**Proteome of PA200 (PSME4) knockout versus wild-type human H1299 lung cancer cells**

The proteasome activator PA200 (gene PSME4) binds the 20S catalytic core of the proteasome and stimulates its activity, and has been proposed to influence immunoproteasome levels. H1299 non-small cell lung cancer cells were made deficient in PSME4 by CRISPR-Cas9, and whole-cell lysates of knockout and wild-type cells were compared by label-free mass spectrometry.

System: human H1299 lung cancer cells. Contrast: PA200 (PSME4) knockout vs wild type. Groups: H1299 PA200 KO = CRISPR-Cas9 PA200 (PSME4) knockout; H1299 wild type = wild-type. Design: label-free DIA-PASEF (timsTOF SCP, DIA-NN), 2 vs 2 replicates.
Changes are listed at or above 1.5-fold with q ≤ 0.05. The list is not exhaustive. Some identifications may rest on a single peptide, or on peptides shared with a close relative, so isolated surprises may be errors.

Of 5743 proteins compared, none was higher and 1 lower in “H1299 PA200 KO” than in “H1299 wild type”.

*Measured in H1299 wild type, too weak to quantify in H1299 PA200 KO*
* PSME4 – Proteasome activator complex subunit 4: 2/2 replicates

PA200 was found in wild-type cells and not detected in the knockout, as expected from the gene disruption.